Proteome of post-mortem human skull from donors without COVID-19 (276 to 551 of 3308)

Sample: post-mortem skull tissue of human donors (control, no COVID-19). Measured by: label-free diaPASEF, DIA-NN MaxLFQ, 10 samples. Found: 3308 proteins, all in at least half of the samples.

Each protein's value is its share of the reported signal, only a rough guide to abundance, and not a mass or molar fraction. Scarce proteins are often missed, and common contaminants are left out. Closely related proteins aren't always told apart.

Alpha-actinin-1 (ACTN1): 0.044%; Mesoderm induction early response protein 1 (MIER1): 0.044%; Plastin-2 (LCP1): 0.043%; AP-2 complex subunit mu (AP2M1): 0.043%; StAR-related lipid transfer protein 5 (STARD5): 0.043%; Dihydrolipoyllysine-residue succinyltransferase component of 2-oxoglutarate dehydrogenase complex, mitochondrial (DLST): 0.043%; Neutrophil collagenase (MMP8): 0.043%; Dolichyl-diphosphooligosaccharide--protein glycosyltransferase 48 kDa subunit (DDOST): 0.043%; Collagen alpha-1(XI) chain (COL11A1): 0.043%; Small ribosomal subunit protein uS3 (RPS3): 0.043%; Vitamin K-dependent protein C (PROC): 0.043%; Immunoglobulin lambda variable 8-61 (IGLV8-61): 0.043%; Proteasome subunit alpha type-3 (PSMA3): 0.042%; Low molecular weight phosphotyrosine protein phosphatase (ACP1): 0.042%; Immunoglobulin heavy constant alpha 2 (IGHA2): 0.042%; Heterogeneous nuclear ribonucleoproteins A2/B1 (HNRNPA2B1): 0.042%; Small nuclear ribonucleoprotein Sm D2 (SNRPD2): 0.042%; Complement C1q subcomponent subunit C (C1QC): 0.042%; Collagen triple helix repeat-containing protein 1 (CTHRC1): 0.042%; Alpha-enolase (ENO1): 0.042%.
Dihydropyrimidinase-related protein 2 (DPYSL2): 0.041%; Fibulin-1 (FBLN1): 0.041%; Serine/arginine-rich splicing factor 7 (SRSF7): 0.041%; Transaldolase (TALDO1): 0.041%; Heat shock 70 kDa protein 1A (HSPA1A/HSPA1B): 0.041%; Cleavage and polyadenylation specificity factor subunit 5 (NUDT21): 0.041%; Fatty acid-binding protein 5 (FABP5): 0.041%; Complement component C8 gamma chain (C8G): 0.041%; Plectin (PLEC): 0.04%; Protein flightless-1 homolog (FLII): 0.04%; Transitional endoplasmic reticulum ATPase (VCP): 0.04%; Protein TANC2 (TANC2): 0.04%; Collagen alpha-1(VI) chain (COL6A1): 0.04%; Mast cell carboxypeptidase A (CPA3): 0.04%; Serpin B6 (SERPINB6): 0.039%; Galectin-3-binding protein (LGALS3BP): 0.039%; ADP-ribosylation factor 3 (ARF3/ARF1): 0.039%; Bisphosphoglycerate mutase (BPGM): 0.039%; Aldehyde dehydrogenase, mitochondrial (ALDH2): 0.039%; Ras-related protein Rab-15 (RAB15): 0.039%.
Troponin C, skeletal muscle (TNNC2): 0.039%; Immunoglobulin lambda variable 1-47 (IGLV1-47): 0.038%; Small nuclear ribonucleoprotein Sm D3 (SNRPD3): 0.038%; Proteasome activator complex subunit 2 (PSME2): 0.038%; Actin-related protein 2/3 complex subunit 4 (ARPC4): 0.038%; Proliferation-associated protein 2G4 (PA2G4): 0.038%; Platelet basic protein (PPBP): 0.038%; Lysosomal acid phosphatase (ACP2): 0.038%; 6-phosphogluconate dehydrogenase, decarboxylating (PGD): 0.038%; Activated RNA polymerase II transcriptional coactivator p15 (SUB1): 0.037%; Large ribosomal subunit protein eL15 (RPL15): 0.037%; Heterogeneous nuclear ribonucleoprotein U (HNRNPU): 0.037%; Elongation factor 1-alpha 1 (EEF1A1): 0.036%; Immunoglobulin lambda constant 3 (IGLC3): 0.036%; Complement component C8 beta chain (C8B): 0.036%; Actin-related protein 2/3 complex subunit 3 (ARPC3): 0.036%; NADH dehydrogenase [ubiquinone] iron-sulfur protein 2, mitochondrial (NDUFS2): 0.036%; Protein disulfide-isomerase (P4HB): 0.036%; Large ribosomal subunit protein eL14 (RPL14): 0.035%; Large ribosomal subunit protein uL1 (RPL10A): 0.035%.
Vacuolar protein sorting-associated protein 26A (VPS26A): 0.035%; ATP-dependent RNA helicase DDX39A (DDX39A/DDX39B): 0.035%; Insulin-like growth factor-binding protein 1 (IGFBP1): 0.035%; Glucose-6-phosphate isomerase (GPI): 0.035%; Small ribosomal subunit protein eS4, X isoform (RPS4X): 0.035%; Bactericidal permeability-increasing protein (BPI): 0.035%; Transforming growth factor beta-1 proprotein (TGFB1): 0.035%; NADH-cytochrome b5 reductase 3 (CYB5R3): 0.034%; Large ribosomal subunit protein eL13 (RPL13): 0.034%; Elongation factor 2 (EEF2): 0.034%; Acylamino-acid-releasing enzyme (APEH): 0.034%; Lysosome-associated membrane glycoprotein 1 (LAMP1): 0.034%; Catenin alpha-2 (CTNNA2/CTNNA1): 0.034%; Prosaposin (PSAP): 0.034%; Glutathione peroxidase 3 (GPX3): 0.034%; Lysosome-associated membrane glycoprotein 2 (LAMP2): 0.034%; Elongation factor Tu, mitochondrial (TUFM): 0.034%; Lactoylglutathione lyase (GLO1): 0.034%; THO complex subunit 4 (ALYREF): 0.033%; All-trans-retinol dehydrogenase [NAD(+)] ADH1B (ADH1B/ADH1C): 0.033%.
EMILIN-1 (EMILIN1): 0.033%; HLA class II histocompatibility antigen, DRB1 beta chain (HLA-DRB1): 0.033%; HLA class II histocompatibility antigen, DR alpha chain (HLA-DRA): 0.033%; Argininosuccinate synthase (ASS1): 0.033%; Matrix metalloproteinase-9 (MMP9): 0.033%; Rho GDP-dissociation inhibitor 2 (ARHGDIB): 0.033%; Apolipoprotein A-IV (APOA4): 0.033%; ATP synthase F(0) complex subunit f, mitochondrial (ATP5MF): 0.033%; Calpain-1 catalytic subunit (CAPN1): 0.033%; Phosphoglucomutase-1 (PGM1): 0.033%; Coatomer subunit beta' (COPB2): 0.032%; Large ribosomal subunit protein uL4 (RPL4): 0.032%; Asporin (ASPN): 0.032%; AP-2 complex subunit sigma (AP2S1): 0.032%; Isocitrate dehydrogenase [NADP] cytoplasmic (IDH1): 0.032%; Dolichyl-diphosphooligosaccharide--protein glycosyltransferase subunit STT3A (STT3A): 0.032%; Spectrin alpha chain, non-erythrocytic 1 (SPTAN1): 0.032%; Flavin reductase (NADPH) (BLVRB): 0.032%; Clathrin heavy chain 1 (CLTC): 0.032%; Neuroblast differentiation-associated protein AHNAK (AHNAK): 0.032%.
Transferrin receptor protein 1 (TFRC): 0.032%; Marginal zone B- and B1-cell-specific protein (MZB1): 0.031%; Complement factor I (CFI): 0.031%; Mitochondrial inner membrane m-AAA protease component AFG3L2 (AFG3L2): 0.031%; Immunoglobulin heavy variable 5-51 (IGHV5-51): 0.031%; 26S proteasome non-ATPase regulatory subunit 11 (PSMD11): 0.031%; Proteasome subunit beta type-2 (PSMB2): 0.03%; Protein Shroom2 (SHROOM2): 0.03%; DnaJ homolog subfamily B member 11 (DNAJB11): 0.03%; Annexin A3 (ANXA3): 0.03%; Adipocyte plasma membrane-associated protein (APMAP): 0.03%; Alpha-2-antiplasmin (SERPINF2): 0.03%; Fructose-bisphosphate aldolase A (ALDOA): 0.03%; Coagulation factor XII (F12): 0.03%; Unconventional myosin-Ic (MYO1C): 0.03%; Proteasome subunit alpha type-6 (PSMA6): 0.03%; Tenascin (TNC): 0.03%; Annexin A7 (ANXA7): 0.03%; Liver carboxylesterase 1 (CES1): 0.03%; Flotillin-1 (FLOT1): 0.03%.
PITH domain-containing protein 1 (PITHD1): 0.03%; Hypoxanthine-guanine phosphoribosyltransferase (HPRT1): 0.029%; UBX domain-containing protein 1 (UBXN1): 0.029%; Sushi repeat-containing protein SRPX (SRPX): 0.029%; Tropomyosin alpha-1 chain (TPM1): 0.029%; Lactadherin (MFGE8): 0.029%; Single-stranded DNA-binding protein, mitochondrial (SSBP1): 0.029%; Purine nucleoside phosphorylase (PNP): 0.029%; Aldehyde dehydrogenase 1A1 (ALDH1A1): 0.029%; T-complex protein 1 subunit epsilon (CCT5): 0.029%; 26S proteasome non-ATPase regulatory subunit 6 (PSMD6): 0.029%; Pyruvate dehydrogenase E1 component subunit alpha, somatic form, mitochondrial (PDHA1): 0.029%; Protein ERGIC-53 (LMAN1): 0.029%; Large ribosomal subunit protein uL29 (RPL35): 0.029%; Cytochrome P450 4X1 (CYP4X1): 0.028%; Myosin light polypeptide 6 (MYL6): 0.028%; Histone H2A type 1-B/E (H2AC4/H2AC20/H2AC18/…): 0.028%; Talin-1 (TLN1): 0.028%; 26S proteasome non-ATPase regulatory subunit 8 (PSMD8): 0.028%; Peptidoglycan recognition protein 1 (PGLYRP1): 0.028%.
ADP-ribosyl cyclase/cyclic ADP-ribose hydrolase 2 (BST1): 0.028%; Prolow-density lipoprotein receptor-related protein 1 (LRP1): 0.028%; Immunoglobulin kappa variable 1-39 (IGKV1-39/IGKV1D-39): 0.028%; T-complex protein 1 subunit alpha (TCP1): 0.028%; Complement C1s subcomponent (C1S): 0.027%; Small ribosomal subunit protein uS17 (RPS11): 0.027%; Phosphoglycerate mutase 1 (PGAM1): 0.027%; Serine/arginine-rich splicing factor 2 (SRSF2): 0.027%; Immunoglobulin heavy variable 3-30 (IGHV3-30/IGHV3-30-5): 0.027%; Coronin-1A (CORO1A): 0.027%; Protein NipSnap homolog 2 (NIPSNAP2): 0.027%; UTP--glucose-1-phosphate uridylyltransferase (UGP2): 0.027%; Collagen alpha-2(V) chain (COL5A2): 0.027%; Platelet-activating factor acetylhydrolase IB subunit beta (PAFAH1B1): 0.027%; T-complex protein 1 subunit gamma (CCT3): 0.026%; Beta-actin-like protein 2 (ACTBL2): 0.026%; Collagen alpha-1(XIV) chain (COL14A1): 0.026%; Caveolae-associated protein 3 (CAVIN3): 0.026%; Neutrophil gelatinase-associated lipocalin (LCN2): 0.026%; Prefoldin subunit 2 (PFDN2): 0.026%.
Inorganic pyrophosphatase (PPA1): 0.026%; Large ribosomal subunit protein eL20 (RPL18A): 0.026%; Glucose-6-phosphate 1-dehydrogenase (G6PD): 0.026%; Protein SET (SET): 0.026%; Progranulin (GRN): 0.026%; Proteasome subunit beta type-1 (PSMB1): 0.026%; Actin-binding protein WASF2 (WASF2): 0.026%; High mobility group protein B1 (HMGB1): 0.026%; 26S proteasome non-ATPase regulatory subunit 14 (PSMD14): 0.026%; Copine-3 (CPNE3): 0.026%; Superoxide dismutase [Cu-Zn] (SOD1): 0.026%; Stress-induced-phosphoprotein 1 (STIP1): 0.025%; Large ribosomal subunit protein eL27 (RPL27): 0.025%; Carbonic anhydrase 3 (CA3): 0.025%; Aldo-keto reductase family 1 member C3 (AKR1C3): 0.025%; Unconventional myosin-VIIa (MYO7A): 0.025%; Calcium-independent phospholipase A2-gamma (PNPLA8): 0.025%; Filamin-B (FLNB): 0.025%; 60 kDa heat shock protein, mitochondrial (HSPD1): 0.025%; U6 snRNA-associated Sm-like protein LSm8 (LSM8): 0.025%.
Angiotensinogen (AGT): 0.025%; Profilin-1 (PFN1): 0.025%; Acid ceramidase (ASAH1): 0.024%; Membrane-associated progesterone receptor component 1 (PGRMC1): 0.024%; X-ray repair cross-complementing protein 6 (XRCC6): 0.024%; Small ribosomal subunit protein uS9 (RPS16): 0.024%; Small ribosomal subunit protein uS15 (RPS13): 0.024%; ATP-dependent 6-phosphofructokinase, liver type (PFKL): 0.024%; Thioredoxin (TXN): 0.024%; Casein kinase II subunit beta (CSNK2B): 0.024%; Perilipin-1 (PLIN1): 0.024%; Platelet-activating factor acetylhydrolase IB subunit alpha1 (PAFAH1B3): 0.024%; Myosin regulatory light polypeptide 9 (MYL9): 0.024%; WD repeat-containing protein 1 (WDR1): 0.024%; Vacuolar protein sorting-associated protein 35 (VPS35): 0.023%; Tubulin alpha chain-like 3 (TUBAL3/TUBA4A/TUBA1C): 0.023%; Cytosolic purine 5'-nucleotidase (NT5C2): 0.023%; 14-3-3 protein gamma (YWHAG): 0.023%; Deoxynucleoside triphosphate triphosphohydrolase SAMHD1 (SAMHD1): 0.023%; Bifunctional purine biosynthesis protein ATIC (ATIC): 0.023%.
Alpha-adducin (ADD1): 0.023%; Laminin subunit alpha-4 (LAMA4): 0.023%; C-type lectin domain family 11 member A (CLEC11A): 0.023%; Immunoglobulin heavy variable 4-34 (IGHV4-34): 0.023%; Beta-hexosaminidase subunit beta (HEXB): 0.023%; Staphylococcal nuclease domain-containing protein 1 (SND1): 0.023%; Synaptic vesicle membrane protein VAT-1 homolog (VAT1): 0.023%; DNA-dependent protein kinase catalytic subunit (PRKDC): 0.023%; Dolichyl-diphosphooligosaccharide--protein glycosyltransferase subunit STT3B (STT3B): 0.023%; Integrin alpha-1 (ITGA1): 0.023%; Eukaryotic translation initiation factor 5A-1 (EIF5A): 0.023%; Inosine-5'-monophosphate dehydrogenase 2 (IMPDH2): 0.023%; DnaJ homolog subfamily A member 1 (DNAJA1): 0.023%; ATPase family gene 2 protein homolog B (AFG2B): 0.023%; Malate dehydrogenase, cytoplasmic (MDH1): 0.022%; UDP-glucose:glycoprotein glucosyltransferase 1 (UGGT1): 0.022%; Sorting nexin-3 (SNX3): 0.022%; Sorcin (SRI): 0.022%; Splicing factor, proline- and glutamine-rich (SFPQ): 0.022%; Protein 4.2 (EPB42): 0.022%.
Proteasome subunit alpha type-7 (PSMA7): 0.022%; 26S proteasome regulatory subunit 4 (PSMC1): 0.022%; DNA replication licensing factor MCM3 (MCM3): 0.022%; Small ribosomal subunit protein eS21 (RPS21): 0.022%; Glutathione S-transferase LANCL1 (LANCL1): 0.022%; Phosphoglycerate mutase 2 (PGAM2/PGAM1): 0.022%; Peroxisomal multifunctional enzyme type 2 (HSD17B4): 0.022%; Large ribosomal subunit protein uL30 (RPL7): 0.022%; Glutathione S-transferase omega-1 (GSTO1): 0.022%; Dolichyl-diphosphooligosaccharide--protein glycosyltransferase subunit 2 (RPN2): 0.022%; Putative protein-lysine deacylase ABHD14B (ABHD14B): 0.022%; Signal peptidase complex catalytic subunit SEC11A (SEC11A): 0.022%; T-complex protein 11-like protein 1 (TCP11L1): 0.022%; Core histone macro-H2A.1 (MACROH2A1): 0.022%; F-actin-capping protein subunit beta (CAPZB): 0.021%; Laminin subunit alpha-5 (LAMA5): 0.021%; Transmembrane emp24 domain-containing protein 9 (TMED9): 0.021%; Prenylcysteine oxidase 1 (PCYOX1): 0.021%; Adenine phosphoribosyltransferase (APRT): 0.021%; Tubulin alpha-4A chain (TUBA4A): 0.021%.
Large ribosomal subunit protein eL36 (RPL36): 0.021%; Aldo-keto reductase family 1 member B1 (AKR1B1): 0.021%; RNA-binding protein 8A (RBM8A): 0.021%; Beta-glucuronidase (GUSB): 0.021%; Coagulation factor X (F10): 0.021%; PRA1 family protein 3 (ARL6IP5): 0.021%; Cofilin-1 (CFL1): 0.021%; F-actin-capping protein subunit alpha-2 (CAPZA2): 0.021%; cAMP-dependent protein kinase catalytic subunit alpha (PRKACA/PRKACB): 0.021%; Protein S100-A11 (S100A11): 0.021%; Galectin-10 (CLC): 0.021%; Small ribosomal subunit protein eS26 (RPS26/RPS26P11): 0.021%; Transgelin-2 (TAGLN2): 0.021%; Ras suppressor protein 1 (RSU1): 0.021%; Protein arginine N-methyltransferase 1 (PRMT1): 0.021%; Heterogeneous nuclear ribonucleoprotein A1 (HNRNPA1): 0.021%; Serum amyloid A-4 protein (SAA4): 0.021%; Non-selective voltage-gated ion channel VDAC2 (VDAC2): 0.021%; Large ribosomal subunit protein uL16 (RPL10): 0.02%; Phospholipase B-like 1 (PLBD1): 0.02%.
Chymase (CMA1): 0.02%; Glutamine synthetase (GLUL): 0.02%; 5'-3' exonuclease PLD3 (PLD3): 0.02%; ATP synthase F(1) complex subunit epsilon, mitochondrial (ATP5F1E): 0.02%; Aspartate--tRNA ligase, cytoplasmic (DARS1): 0.02%; Proteoglycan 3 (PRG3): 0.02%; Integrin beta-2 (ITGB2): 0.02%; Procollagen C-endopeptidase enhancer 1 (PCOLCE): 0.02%; Non-POU domain-containing octamer-binding protein (NONO): 0.02%; Dolichyl-diphosphooligosaccharide--protein glycosyltransferase subunit MAGT1 (MAGT1): 0.02%; T-complex protein 1 subunit zeta (CCT6A): 0.02%; Calnexin (CANX): 0.02%; Small ribosomal subunit protein eS4, Y isoform 1 (RPS4Y1/RPS4X): 0.02%; 26S proteasome regulatory subunit 6B (PSMC4): 0.02%; Ubiquitin-conjugating enzyme E2 variant 1 (UBE2V1/UBE2V2): 0.02%; Dihydropyrimidinase-related protein 3 (DPYSL3): 0.02%.